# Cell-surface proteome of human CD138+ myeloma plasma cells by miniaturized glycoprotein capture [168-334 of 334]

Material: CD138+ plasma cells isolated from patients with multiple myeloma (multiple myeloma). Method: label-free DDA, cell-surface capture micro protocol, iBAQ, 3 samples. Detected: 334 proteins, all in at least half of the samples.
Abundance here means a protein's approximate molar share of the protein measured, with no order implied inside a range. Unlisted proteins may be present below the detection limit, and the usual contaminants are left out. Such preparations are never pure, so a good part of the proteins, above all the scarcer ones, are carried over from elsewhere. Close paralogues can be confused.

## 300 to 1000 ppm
gene	protein_id	name	usual_location
ACSL1	P33121	Long-chain-fatty-acid--CoA ligase 1	mitochondrion and peroxisome
ACTN1	P12814	Alpha-actinin-1	cytoplasm and cytoskeleton
ALG5	Q9Y673	Dolichyl-phosphate beta-glucosyltransferase	endoplasmic reticulum
ATF6	P18850	Cyclic AMP-dependent transcription factor ATF-6 alpha	endoplasmic reticulum and Golgi
ATL3	Q6DD88	Atlastin-3	endoplasmic reticulum
BTN3A1	O00481	Butyrophilin subfamily 3 member A1	cell membrane
C16orf54	Q6UWD8	Transmembrane protein C16orf54	membrane
CALU	O43852	Calumenin	endoplasmic reticulum and Golgi
CAP1	Q01518	Adenylyl cyclase-associated protein 1	cell membrane
CAPN1	P07384	Calpain-1 catalytic subunit	cytoplasm and cell membrane
CAPNS1	P04632	Calpain small subunit 1	cytoplasm and cell membrane
CD99L2	Q8TCZ2	CD99 antigen-like protein 2	cell membrane and cell junction
CLPTM1L	Q96KA5	Lipid scramblase CLPTM1L	endoplasmic reticulum
CNNM3	Q8NE01	Metal transporter CNNM3	cell membrane
COPZ1	P61923	Coatomer subunit zeta-1	cytoplasm and Golgi
CPT1A	P50416	Carnitine O-palmitoyltransferase 1, liver isoform	mitochondrion
ECE1	P42892	Endothelin-converting enzyme 1	cell membrane
EHD1	Q9H4M9	EH domain-containing protein 1	recycling endosome membrane and early endosome membrane
EMILIN1	Q9Y6C2	EMILIN-1	secreted and extracellular space
EMP3	P54852	Epithelial membrane protein 3	membrane
ERAP1	Q9NZ08	Endoplasmic reticulum aminopeptidase 1	endoplasmic reticulum
ERAP2	Q6P179	Endoplasmic reticulum aminopeptidase 2	endoplasmic reticulum
ERLIN2	O94905	Erlin-2	endoplasmic reticulum
ESYT1	Q9BSJ8	Extended synaptotagmin-1	endoplasmic reticulum and cell membrane
EVI2A	P22794	Protein EVI2A	membrane
FAM174A	Q8TBP5	Membrane protein FAM174A	membrane
FLOT1	O75955	Flotillin-1	cell membrane and endosome
GDI2	P50395	Rab GDP dissociation inhibitor beta	cytoplasm and membrane
GGT3P/GGT1/GGT2P	A6NGU5	Putative glutathione hydrolase 3 proenzyme	membrane
GGT5	P36269	Glutathione hydrolase 5 proenzyme	membrane
GLT8D1	Q68CQ7	Glycosyltransferase 8 domain-containing protein 1	membrane
GNA13	Q14344	Guanine nucleotide-binding protein subunit alpha-13	cell membrane and melanosome
GOLM2	Q6P4E1	Protein GOLM2	membrane
HSPG2	P98160	Basement membrane-specific heparan sulfate proteoglycan core protein	secreted and extracellular space
ITGAM	P11215	Integrin alpha-M	cell membrane and membrane raft
ITGB2	P05107	Integrin beta-2	cell membrane and membrane raft
ITGB7	P26010	Integrin beta-7	cell membrane
JAK1	P23458	Tyrosine-protein kinase JAK1	endomembrane system
KIDINS220	Q9ULH0	Kinase D-interacting substrate of 220 kDa	membrane and late endosome
LAMP2	P13473	Lysosome-associated membrane glycoprotein 2	lysosome and endosome membrane
LMNB1	P20700	Lamin-B1	nucleus
LRRC59	Q96AG4	Leucine-rich repeat-containing protein 59	microsome membrane and endoplasmic reticulum
LY75	O60449	Lymphocyte antigen 75	membrane
LY9	Q9HBG7	T-lymphocyte surface antigen Ly-9	membrane and cell membrane
MGAT2	Q10469	Alpha-1,6-mannosyl-glycoprotein 2-beta-N-acetylglucosaminyltransferase	Golgi
MMP9	P14780	Matrix metalloproteinase-9	secreted and extracellular space
MOGS	Q13724	Mannosyl-oligosaccharide glucosidase	endoplasmic reticulum
MTDH	Q86UE4	Protein LYRIC	endoplasmic reticulum and nucleus
NAPA	P54920	Alpha-soluble NSF attachment protein	cell membrane
NCEH1	Q6PIU2	Neutral cholesterol ester hydrolase 1	cell membrane and microsome
NCSTN	Q92542	Nicastrin	membrane and cytoplasmic vesicle membrane
NOMO2/NOMO3	Q5JPE7	BOS complex subunit NOMO2	endoplasmic reticulum
NT5E	P21589	5'-nucleotidase	cell membrane
NUCB1	Q02818	Nucleobindin-1	Golgi and cytoplasm
NUP210	Q8TEM1	Nuclear pore membrane glycoprotein 210	nucleus and nuclear pore complex
PGRMC2	O15173	Membrane-associated progesterone receptor component 2	membrane and nucleus
PLD3	Q8IV08	5'-3' exonuclease PLD3	endoplasmic reticulum and lysosome
PRKAR1A	P10644	cAMP-dependent protein kinase type I-alpha regulatory subunit	cell membrane
PRKCD	Q05655	Protein kinase C delta type	cytoplasm and perinuclear region
RAB3D	O95716	Ras-related protein Rab-3D	cell membrane
RAC1/RAC3	P63000	Ras-related C3 botulinum toxin substrate 1	cell membrane and melanosome
RUVBL2	Q9Y230	RuvB-like 2	nucleus and nucleoplasm
SEC23B	Q15437	Protein transport protein Sec23B	cytoplasmic vesicle and copii-coated vesicle membrane
SEC23IP	Q9Y6Y8	SEC23-interacting protein	cytoplasmic vesicle and copii-coated vesicle membrane
SEC24C	P53992	Protein transport protein Sec24C	cytoplasmic vesicle and copii-coated vesicle membrane
SEC31A	O94979	Protein transport protein Sec31A	cytoplasm and cytoplasmic vesicle
SEC61A1	P61619	Protein transport protein Sec61 subunit alpha isoform 1	endoplasmic reticulum
SFXN1	Q9H9B4	Sideroflexin-1	mitochondrion
SLC12A6	Q9UHW9	Solute carrier family 12 member 6	cell membrane and basolateral cell membrane
SLC25A11	Q02978	Mitochondrial 2-oxoglutarate/malate carrier protein	mitochondrion
SLC25A4	P12235	ADP/ATP translocase 1	mitochondrion and membrane
SLC26A2	P50443	Sulfate transporter	cell membrane and apical cell membrane
SLC2A1	P11166	Solute carrier family 2, facilitated glucose transporter member 1	cell membrane and melanosome
SLC30A1	Q9Y6M5	Proton-coupled zinc antiporter SLC30A1	cell membrane and basolateral cell membrane
SLC38A5	Q8WUX1	Sodium-coupled neutral amino acid transporter 5	cell membrane
SLC39A14	Q15043	Metal cation symporter ZIP14	cell membrane and apical cell membrane
SLC44A1	Q8WWI5	Choline transporter-like protein 1	cell membrane and mitochondrion
SLC5A6	Q9Y289	Sodium-dependent multivitamin transporter	cell membrane and apical cell membrane
SLC7A1	P30825	High affinity cationic amino acid transporter 1	cell membrane
SLC7A5	Q01650	Large neutral amino acids transporter small subunit 1	apical cell membrane and cell membrane
SNAP23	O00161	Synaptosomal-associated protein 23	cell membrane and synapse
TAP1	Q03518	Antigen peptide transporter 1	endoplasmic reticulum
TM9SF1	O15321	Transmembrane 9 superfamily member 1	lysosome and cytoplasmic vesicle
TMED7	Q9Y3B3	Transmembrane emp24 domain-containing protein 7	endoplasmic reticulum and Golgi
TMEM33	P57088	Transmembrane protein 33	endoplasmic reticulum and melanosome
TMEM43	Q9BTV4	Transmembrane protein 43	endoplasmic reticulum and nucleus
TMX2	Q9Y320	Thioredoxin-related transmembrane protein 2	endoplasmic reticulum and mitochondrion
TOR1AIP1	Q5JTV8	Torsin-1A-interacting protein 1	nucleus
UQCRFS1	P47985	Cytochrome b-c1 complex subunit Rieske, mitochondrial	mitochondrion

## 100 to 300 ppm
gene_name	protein_id	name	usual_location
ABCC1	P33527	Multidrug resistance-associated protein 1	cell membrane and basolateral cell membrane
ABCC4	O15439	ATP-binding cassette sub-family C member 4	basolateral cell membrane and apical cell membrane
ALCAM	Q13740	CD166 antigen	cell membrane and cell projection
ANO6	Q4KMQ2	Anoctamin-6	cell membrane
AP3B1	O00203	AP-3 complex subunit beta-1	cytoplasmic vesicle and clathrin-coated vesicle membrane
ATP13A1	Q9HD20	Endoplasmic reticulum transmembrane helix translocase	endoplasmic reticulum
CAMK2D	Q13557	Calcium/calmodulin-dependent protein kinase type II subunit delta	cell membrane and sarcolemma
CEMIP2	Q9UHN6	Cell surface hyaluronidase CEMIP2	cell membrane
CNNM4	Q6P4Q7	Metal transporter CNNM4	cell membrane
COL6A1	P12109	Collagen alpha-1(VI) chain	secreted and extracellular space
COL6A3	P12111	Collagen alpha-3(VI) chain	secreted and extracellular space
COPG1	Q9Y678	Coatomer subunit gamma-1	cytoplasm and Golgi
CORO1A	P31146	Coronin-1A	cytoplasm and cytoskeleton
CSK	P41240	Tyrosine-protein kinase CSK	cytoplasm and cell membrane
DNAJA1	P31689	DnaJ homolog subfamily A member 1	membrane and cytoplasm
EFTUD2	Q15029	116 kDa U5 small nuclear ribonucleoprotein component	nucleus
EMC1	Q8N766	ER membrane protein complex subunit 1	endoplasmic reticulum
EMC3	Q9P0I2	ER membrane protein complex subunit 3	endoplasmic reticulum
ENPP4	Q9Y6X5	Bis(5'-adenosyl)-triphosphatase ENPP4	cell membrane
EZR	P15311	Ezrin	apical cell membrane and cell projection
FKBP8	Q14318	Peptidyl-prolyl cis-trans isomerase FKBP8	mitochondrion
FLOT2	Q14254	Flotillin-2	cell membrane and membrane
FMNL1	O95466	Formin-like protein 1	cytoplasm and cell membrane
FN1	P02751	Fibronectin	secreted and extracellular space
G3BP1	Q13283	Ras GTPase-activating protein-binding protein 1	cytoplasm and cytosol
GALNT1	Q10472	Polypeptide N-acetylgalactosaminyltransferase 1	Golgi and secreted
GALNT2	Q10471	Polypeptide N-acetylgalactosaminyltransferase 2	Golgi and secreted
GOLPH3	Q9H4A6	Golgi phosphoprotein 3	Golgi and mitochondrion
INSR	P06213	Insulin receptor	cell membrane and late endosome
IQGAP1	P46940	Ras GTPase-activating-like protein IQGAP1	cell membrane and nucleus
ITGA6	P23229	Integrin alpha-6	cell membrane
LETM1	O95202	Mitochondrial proton/calcium exchanger protein	mitochondrion
LMNB2	Q03252	Lamin-B2	nucleus
MSN	P26038	Moesin	cell membrane and cytoplasm
NLGN4X/NLGN4Y	Q8N0W4	Neuroligin-4, X-linked	cell membrane and postsynaptic density membrane
NNT	Q13423	NAD(P) transhydrogenase, mitochondrial	mitochondrion
OSBP	P22059	Oxysterol-binding protein 1	cytoplasm and cytosol
PIEZO1	Q92508	Piezo-type mechanosensitive ion channel component 1	endoplasmic reticulum and cell membrane
PLXNC1	O60486	Plexin-C1	membrane
PTPRG	P23470	Receptor-type tyrosine-protein phosphatase gamma	membrane
RFT1	Q96AA3	Man(5)GlcNAc(2)-PP-dolichol translocation protein RFT1	endoplasmic reticulum
RHOT2	Q8IXI1	Mitochondrial Rho GTPase 2	mitochondrion
SACM1L	Q9NTJ5	Phosphatidylinositol-3-phosphatase SAC1	endoplasmic reticulum and Golgi
SEC11A	P67812	Signal peptidase complex catalytic subunit SEC11A	endoplasmic reticulum
SEL1L	Q9UBV2	Protein sel-1 homolog 1	endoplasmic reticulum
SLC25A12	O75746	Electrogenic aspartate/glutamate antiporter SLC25A12, mitochondrial	mitochondrion
SLC9A1	P19634	Sodium/hydrogen exchanger 1	cell membrane and basolateral cell membrane
SNX2	O60749	Sorting nexin-2	early endosome membrane and cell projection
TBXAS1	P24557	Thromboxane-A synthase	endoplasmic reticulum
TLN1	Q9Y490	Talin-1	cell projection and ruffle membrane
TMC8	Q8IU68	Transmembrane channel-like protein 8	endoplasmic reticulum and Golgi
TPST2	O60704	Protein-tyrosine sulfotransferase 2	Golgi
VAPA	Q9P0L0	Vesicle-associated membrane protein-associated protein A	endoplasmic reticulum and cell membrane
VPS35	Q96QK1	Vacuolar protein sorting-associated protein 35	cytoplasm and membrane
ZMPSTE24	O75844	CAAX prenyl protease 1 homolog	endoplasmic reticulum and nucleus

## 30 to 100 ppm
gene	accession	name	usual_location
CPD	O75976	Carboxypeptidase D	cell membrane
CYFIP1	Q7L576	Cytoplasmic FMR1-interacting protein 1	cytoplasm and perinuclear region
DAG1	Q14118	Dystroglycan 1	secreted and extracellular space
DDX46	Q7L014	Probable ATP-dependent RNA helicase DDX46	nucleus and cajal body
FAM120A	Q9NZB2	Constitutive coactivator of PPAR-gamma-like protein 1	cytoplasm and cell membrane
NPTN	Q9Y639	Neuroplastin	cell membrane and postsynaptic density
OPA1	O60313	Dynamin-like GTPase OPA1, mitochondrial	mitochondrion
QSOX2	Q6ZRP7	Sulfhydryl oxidase 2	membrane and secreted
RHOT1	Q8IXI2	Mitochondrial Rho GTPase 1	mitochondrion
RRP12	Q5JTH9	RRP12-like protein	nucleus and nucleolus
SEC23A	Q15436	Protein transport protein Sec23A	cytoplasmic vesicle and copii-coated vesicle membrane
SEC63	Q9UGP8	Translocation protein SEC63 homolog	endoplasmic reticulum
SLC12A2	P55011	Solute carrier family 12 member 2	basolateral cell membrane
SLC16A3	O15427	Monocarboxylate transporter 4	cell membrane and basolateral cell membrane
SPTBN1	Q01082	Spectrin beta chain, non-erythrocytic 1	cytoplasm and cytoskeleton
TPR	P12270	Nucleoprotein TPR	nucleus and nuclear pore complex

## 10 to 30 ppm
gene	accession	name	usual_location
ARHGEF2	Q92974	Rho guanine nucleotide exchange factor 2	cytoplasm and cytoskeleton
DNAJC13	O75165	DnaJ homolog subfamily C member 13	early endosome and early endosome membrane
IGF2R	P11717	Cation-independent mannose-6-phosphate receptor	Golgi and endosome membrane
NBAS	A2RRP1	NBAS subunit of NRZ tethering complex	cytoplasm and endoplasmic reticulum
PLOD3	O60568	Multifunctional procollagen lysine hydroxylase and glycosyltransferase LH3	rough endoplasmic reticulum and endoplasmic reticulum
TMEM245	Q9H330	Transmembrane protein 245	membrane

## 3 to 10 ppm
symbol	protein_id	name	usual_location
NEO1	Q92859	Neogenin	cell membrane